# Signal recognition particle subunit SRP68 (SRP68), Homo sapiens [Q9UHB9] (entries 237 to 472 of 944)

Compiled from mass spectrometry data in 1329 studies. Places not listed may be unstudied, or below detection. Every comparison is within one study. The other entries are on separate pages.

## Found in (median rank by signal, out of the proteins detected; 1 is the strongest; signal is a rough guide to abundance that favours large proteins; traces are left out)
HAP1 cells; rank 1000 of 7000 (12 studies, middle half 790 to 1200)
HUVEC; rank 960 of 6000 (7 studies, 840 to 1900)
C-28/I2 cells; rank 760 of 3800 (1 study)
MEG-01 cells; rank 1100 of 7300 (2 studies, 1000 to 1100)
N/TERT keratinocytes; rank 850 of 4700 (1 study)
SW480 and SW620 cells; rank 750 of 3700 (1 study)
organotypic epidermis; rank 1000 of 6700 (1 study)
A-498 cells; rank 910 of 5300 (2 studies, 590 to 1200)
BxPC-3 cells; rank 720 of 3300 (3 studies, 720 to 1100)
CD4+CCR6+ T cells; rank 880 of 5000 (1 study)
Ewing sarcoma xenograft tumors (Homo sapiens with Mus musculus); rank 930 of 5600 (1 study)
astrocytes (Homo sapiens with Severe acute respiratory syndrome coronavirus 2); rank 930 of 5600 (1 study)
Huh7 cells; rank 1100 of 7200 (11 studies, middle half 880 to 1200)
induced pluripotent stem cells; rank 1000 of 7000 (20 studies, middle half 720 to 1400)
OVCAR-3 cells; rank 1200 of 8700 (2 studies, 1100 to 1300)
CD34+ bone marrow cells; rank 800 of 4100 (1 study)
neural stem cells; rank 1100 of 8400 (2 studies, 890 to 1400)
NB4 cells; rank 880 of 4900 (2 studies, 760 to 1000)
DU145 cells; rank 990 of 6200 (2 studies, 730 to 1300)
HEK293 cells; rank 940 of 5500 (51 studies, middle half 860 to 1200)
HPNE cells; rank 890 of 4900 (1 study)
mesenchymal stem cells; rank 880 of 4800 (4 studies, 290 to 980)
HEK293A cells; rank 840 of 4400 (1 study)
bone marrow mesenchymal stem cells; rank 800 of 4000 (3 studies, 610 to 1200)
MDA-MB-231 cells; rank 820 of 4200 (39 studies, middle half 640 to 1000)
UPMM3 cells; rank 730 of 3200 (1 study)
liver spheroids; rank 990 of 5900 (1 study)
iPS cells; rank 740 of 3400 (5 studies, 380 to 1400)
CuFi-5 cells; rank 780 of 3700 (1 study)
cerebral organoids; rank 950 of 5400 (9 studies, middle half 850 to 1200)
THP-1 cells; rank 860 of 4400 (20 studies, middle half 680 to 970)
QBI-293 cells; rank 1100 of 7000 (1 study)
LP-1 cells; rank 1200 of 8100 (1 study)
cervical squamous cell carcinoma cells; rank 1000 of 6300 (1 study)
pancreatic stellate cells; rank 840 of 4200 (1 study)
NT2-D1 cells; rank 900 of 4800 (1 study)
cancer-associated fibroblasts; rank 1100 of 6700 (2 studies, 830 to 1300)
CD34+ hematopoietic stem/progenitor cells; rank 1100 of 7000 (1 study)
myoblasts (Homo sapiens with Zika virus); rank 750 of 3300 (1 study)
AML blasts; rank 990 of 5800 (2 studies, 950 to 1000)
peripheral blood AML blasts; rank 970 of 5500 (1 study)
aortic smooth muscle cells; rank 950 of 5300 (1 study)
HEK293T cells; rank 950 of 5200 (47 studies, middle half 740 to 1200)
internal thoracic artery endothelial cells; rank 720 of 3000 (1 study)
limbal epithelial stem cells; rank 840 of 4100 (1 study)
RS4;11 cells; rank 1000 of 5800 (1 study)
dental pulp stem cells; rank 870 of 4400 (1 study)
articular chondrocytes; rank 1100 of 7200 (1 study)
WPMY-1 cells; rank 730 of 3100 (1 study)
astrocytes (Homo sapiens with Human immunodeficiency virus 1 with Severe acute respiratory syndrome coronavirus 2); rank 990 of 5600 (1 study)
HEK293 Flp-In cells; rank 1200 of 8400 (1 study)
OPM-2 cells; rank 1200 of 8100 (1 study)
H4 neuroglioma cells; rank 780 of 3500 (1 study)
MM.1S cells; rank 1000 of 5600 (8 studies, middle half 720 to 1400)
SW480 cells; rank 1100 of 6500 (9 studies, middle half 880 to 1200)
THP-1 macrophages (Homo sapiens with Vaccinia virus); rank 1100 of 7200 (1 study)
dermal microvascular endothelial cells; rank 1100 of 6700 (2 studies, 940 to 1300)
renal proximal tubular epithelial cells (Homo sapiens with BK polyomavirus); rank 1200 of 7500 (1 study)
renal proximal tubular epithelial cells; rank 1200 of 7500 (1 study)
VCaP cells; rank 1100 of 6300 (2 studies, 640 to 1500)
lung tumor; rank 930 of 4700 (5 studies, 820 to 1300)
BT-474 cells; rank 1000 of 5800 (4 studies, 740 to 1200)
skin-derived mast cells; rank 860 of 4100 (1 study)
IMR-90 cells; rank 1200 of 7500 (1 study)
HFF-1 cells (Homo sapiens with Human betaherpesvirus 5); rank 960 of 5100 (1 study)
SGBS preadipocytes; rank 690 of 2600 (1 study)
bone marrow plasma cells; rank 950 of 4900 (2 studies, 600 to 1300)
KM12SM cells; rank 1100 of 6700 (1 study)
Huh1 cells; rank 1000 of 5900 (2 studies, 890 to 1200)
low-density neutrophils; rank 780 of 3200 (1 study)
OVSAHO cells; rank 960 of 5000 (1 study)
frontal lobe; rank 740 of 3000 (1 study)
iPSC-derived myoblasts; rank 1000 of 5700 (1 study)
colon cancer cells; rank 1100 of 6100 (1 study)
C3A cells; rank 810 of 3400 (1 study)
CHP-212 cells; rank 600 of 1900 (1 study)
intestinal epithelial cell monolayers; rank 1000 of 5500 (1 study)
MV4-11 cells; rank 1100 of 6300 (6 studies, 570 to 1300)
naive T cells; rank 1000 of 5400 (1 study)
LGG275 astrocytoma cells; rank 1000 of 5300 (1 study)
iPSC-derived cortical neurons; rank 1000 of 5500 (2 studies, 600 to 1400)
SK-BR-3 cells; rank 1000 of 5600 (3 studies, 830 to 1300)
intervertebral disc (Homo sapiens with Mycobacterium tuberculosis); rank 520 of 1400 (1 study)
peripheral blood mononuclear cells; rank 1100 of 5900 (5 studies, 400 to 2100)
THP-1 macrophages; rank 960 of 4800 (9 studies, middle half 760 to 1100)
Tig120 fibroblasts; rank 820 of 3500 (1 study)
memory T cells; rank 1000 of 5500 (1 study)
myospheres; rank 690 of 2500 (1 study)
trophoblast stem cells; rank 1000 of 5200 (2 studies, 780 to 1300)
BT-20 cells; rank 1100 of 6000 (2 studies, 630 to 1600)
SK-MEL-239 cells; rank 960 of 4700 (1 study)
breast cell lines; rank 680 of 2300 (1 study)
UPMM2 cells; rank 770 of 3000 (1 study)
VM-Cub-1 cells; rank 700 of 2400 (1 study)
cholangiocytes; rank 1200 of 7500 (1 study)
neuroepithelial stem cells; rank 810 of 3200 (1 study)
Patu-T cells; rank 750 of 2800 (1 study)
neuroblastoma cells; rank 740 of 2700 (2 studies, 610 to 880)
HFF-1 cells (Homo sapiens with Monkeypox virus); rank 790 of 3000 (1 study)
451Lu cells; rank 910 of 4000 (1 study)
granulosa cells; rank 910 of 4000 (4 studies, 540 to 1600)
glioma stem cells; rank 1200 of 7000 (3 studies, 920 to 1400)
HT-1080 cells; rank 1000 of 5000 (5 studies, 690 to 1300)
glioblastoma stem cells; rank 780 of 2900 (2 studies, 770 to 790)
Panc-1 cells; rank 1100 of 5600 (8 studies, middle half 960 to 1200)
UMRC-2 cells; rank 710 of 2400 (1 study)
pancreatic duct-like organoids; rank 1000 of 5200 (2 studies, 880 to 1200)
neural progenitor cells; rank 1200 of 6500 (4 studies, 840 to 1300)
telencephalic organoids; rank 1100 of 5900 (1 study)
NCI-H1650 cells; rank 840 of 3300 (1 study)
AC16 cells; rank 1200 of 6500 (2 studies, 910 to 1400)
Calu-3 cells (Homo sapiens with Severe acute respiratory syndrome coronavirus 2); rank 1300 of 7400 (4 studies, 710 to 1400)
iPSC-derived endothelial cells; rank 1200 of 6700 (1 study)
HepG2 cells; rank 1100 of 6000 (20 studies, middle half 780 to 1400)
RPE1 cells; rank 910 of 3800 (4 studies, 860 to 1300)
H226 cells; rank 830 of 3100 (1 study)
T24 cells; rank 970 of 4400 (4 studies, 460 to 1200)
RD cells; rank 1300 of 7700 (2 studies, 1200 to 1400)
Caco-2 cells; rank 1000 of 4900 (6 studies, 480 to 1700)
HBEC3-KT cells; rank 1000 of 4600 (1 study)
HT-29 cells; rank 1200 of 7100 (6 studies, 630 to 1700)
CD4+ CAR-T cells; rank 1100 of 5100 (1 study)
U251 cells; rank 1100 of 5400 (3 studies, 830 to 1300)
DKFZ-BT66 cells; rank 1100 of 5700 (1 study)
MIA PaCa-2 cells; rank 1100 of 5100 (13 studies, middle half 920 to 1100)
HFF-1 cells; rank 1000 of 4700 (4 studies, 800 to 1300)
glioblastoma cells; rank 900 of 3600 (7 studies, 460 to 1400)
MCF-7 cells; rank 990 of 4400 (34 studies, middle half 830 to 1200)
MCF10A cells; rank 1000 of 4500 (10 studies, middle half 910 to 1200)
DLD-1 cells; rank 980 of 4200 (8 studies, middle half 850 to 1300)
A2780 cells; rank 1200 of 6100 (4 studies, 610 to 1300)
medulloblastoma; rank 1300 of 7700 (2 studies, 1300 to 1400)
gingival fibroblasts (Homo sapiens with Human alphaherpesvirus 1); rank 1100 of 5200 (1 study)
myoblasts; rank 790 of 2700 (2 studies, 730 to 840)
leukemic stem/progenitor cells; rank 1300 of 7800 (1 study)
dermal fibroblasts; rank 1100 of 5300 (10 studies, middle half 920 to 1500)
chorionic villi; rank 590 of 1500 (1 study)
primary hepatocytes; rank 1100 of 4900 (3 studies, 1100 to 1500)
patient-derived tumoroids; rank 1200 of 6600 (1 study)
bone marrow mesenchymal stromal cells; rank 1100 of 4800 (2 studies, 970 to 1200)
JHOC-5 cells; rank 1300 of 6900 (2 studies, 1200 to 1300)
induced neurons; rank 1300 of 6700 (4 studies, 1200 to 1700)
pluripotent stem cell-derived neurons; rank 980 of 4100 (1 study)
SK-MEL-28 cells; rank 1300 of 7000 (2 studies, 800 to 1800)
NIH:OVCAR-3 cells; rank 1100 of 4900 (1 study)
hTERT-BJ-5ta fibroblasts; rank 750 of 2300 (1 study)
OE33 cells; rank 1000 of 4600 (2 studies, 390 to 1700)
ARPE-19 cells; rank 1300 of 6600 (2 studies, 780 to 1700)
LNCaP-abl cells; rank 670 of 1900 (1 study)
prostate tumor xenograft; rank 600 of 1500 (1 study)
H1299 cells; rank 1300 of 7300 (3 studies, 950 to 1800)
LPS141 cells; rank 1300 of 6600 (1 study)
pancreatic β-like cell spheroids; rank 760 of 2400 (1 study)
pancreatic stroma; rank 700 of 2000 (1 study)
medulloblastoma tumor; rank 1400 of 8300 (1 study)
acute myeloid leukemia cells; rank 1000 of 4300 (1 study)
92-1 cells; rank 860 of 2900 (1 study)
HaCaT cells; rank 1200 of 5800 (5 studies, 680 to 1500)
NLF cells; rank 940 of 3600 (1 study)
HPB-ALL cells; rank 900 of 3200 (1 study)
H1792 cells; rank 850 of 2900 (1 study)
AML cells; rank 1200 of 5800 (4 studies, 550 to 1400)
LUHMES cells; rank 1100 of 4700 (2 studies, 1000 to 1200)
SiHa cells (Homo sapiens with Human papillomavirus type 16); rank 1000 of 3900 (1 study)
ventricular zone; rank 810 of 2600 (1 study)
endometrial organoids; rank 520 of 1100 (1 study)
synovial fibroblasts; rank 1200 of 6000 (1 study)
A431 cells; rank 1300 of 6200 (4 studies, 1000 to 1800)
SK-N-SH cells (Homo sapiens with Japanese encephalitis virus); rank 900 of 3200 (1 study)
SK-N-BE(2)-C cells; rank 1100 of 4700 (1 study)
MOLT-16 cells; rank 930 of 3400 (1 study)
SK-HEP-1 cells; rank 960 of 3600 (1 study)
iPSC-derived dopaminergic neurons; rank 1500 of 8800 (1 study)
iPSC-derived podocytes; rank 930 of 3400 (1 study)
circulating osteoprogenitor cells; rank 860 of 2900 (1 study)
breast; rank 1300 of 6600 (2 studies, 860 to 1700)
iPSC-derived neurons; rank 1300 of 6800 (6 studies, 350 to 1800)
AGS cells; rank 1200 of 5300 (3 studies, 850 to 1200)
conventional CD4+ T cells; rank 880 of 3000 (1 study)
cultured breast cell line; rank 1300 of 6900 (1 study)
activated CD4+ T cells; rank 950 of 3400 (1 study)
HD-MB03 cells; rank 1100 of 4300 (2 studies, 1000 to 1100)
WM-266-4 cells; rank 800 of 2500 (1 study)
SK-MEL-2 cells; rank 1300 of 6600 (1 study)
stem cell-derived cardiomyocyte aggregates; rank 1000 of 4000 (1 study)
enteroids; rank 1300 of 6300 (1 study)
ovarian carcinoma; rank 1100 of 4400 (1 study)
regulatory T cells; rank 910 of 3100 (1 study)
lung; rank 1100 of 4700 (7 studies, 680 to 2200)
tumor; rank 1300 of 6200 (1 study)
SW1463 cells; rank 1500 of 8600 (1 study)
SK-N-SH cells (Homo sapiens with West Nile virus); rank 930 of 3200 (1 study)
Calu-3 cells; rank 1400 of 7400 (2 studies, 1300 to 1500)
lentoid bodies; rank 1500 of 8700 (1 study)
proximal tubular epithelial cells; rank 1300 of 6400 (1 study)
skin organoid epidermis; rank 1400 of 7100 (1 study)
NCI-H2030 cells; rank 1200 of 5600 (2 studies, 930 to 1600)
HSB-2 cells; rank 960 of 3300 (1 study)
melanoma; rank 1400 of 7300 (3 studies, 1000 to 2600)
CD3+ T cells; rank 920 of 3100 (1 study)
OCI cells; rank 890 of 2900 (1 study)
cartilage chondrocytes; rank 930 of 3100 (1 study)
mobilized peripheral blood CD34+ cells; rank 1500 of 8300 (1 study)
Expi293F cells; rank 980 of 3400 (1 study)
breast tumor; rank 1100 of 4100 (7 studies, 630 to 2300)
liver sinusoidal endothelial cells; rank 1400 of 6800 (1 study)
PC-3 and PC-3M cells; rank 860 of 2600 (1 study)
triple-negative breast cancer cells; rank 800 of 2300 (1 study)
synovial membrane; rank 1400 of 7000 (1 study)
double-positive cells; rank 1300 of 5800 (1 study)
iPSC-derived astrocytes; rank 1400 of 6800 (4 studies, 830 to 3700)
PEO1 cells; rank 1300 of 6300 (1 study)
bronchial epithelial cells (Homo sapiens with Severe acute respiratory syndrome-related coronavirus); rank 1200 of 5400 (1 study)
microglia; rank 1400 of 7200 (1 study)
pancreatic tumor; rank 1500 of 7600 (3 studies, 940 to 1600)
esophagus; rank 990 of 3400 (5 studies, 770 to 1800)
NBL-S cells; rank 1100 of 3900 (1 study)
IGROV1 cells; rank 1200 of 5200 (1 study)
differentiated neurons; rank 970 of 3200 (1 study)
H460 cells; rank 1200 of 4800 (2 studies, 710 to 1600)
MKN45 cells; rank 850 of 2400 (1 study)
pluripotent stem cells; rank 1300 of 5600 (1 study)
neurons; rank 1300 of 5800 (1 study)
AsPC-1 cells; rank 1100 of 4000 (3 studies, 730 to 1400)
KARPAS-45 cells; rank 1000 of 3400 (1 study)
stratum corneum; rank 1000 of 3500 (1 study)
WaGa cells (Homo sapiens with Merkel cell polyomavirus); rank 1100 of 4200 (1 study)
bronchial epithelial cells (Homo sapiens with Severe acute respiratory syndrome coronavirus 2); rank 1300 of 5400 (1 study)
testis; rank 1300 of 5700 (1 study)
hepatic stellate cells; rank 1400 of 6400 (1 study)
prefrontal cortex; rank 1600 of 8500 (1 study)
CCRF-CEM cells; rank 1000 of 3600 (1 study)
SU-DIPGXIII cells; rank 880 of 2600 (1 study)
aortic endothelial cells; rank 1400 of 6100 (2 studies, 770 to 1900)
THP-1 cells (Homo sapiens with Mycobacterium marinum); rank 960 of 3100 (1 study)
CaOV3 cells; rank 1200 of 5000 (1 study)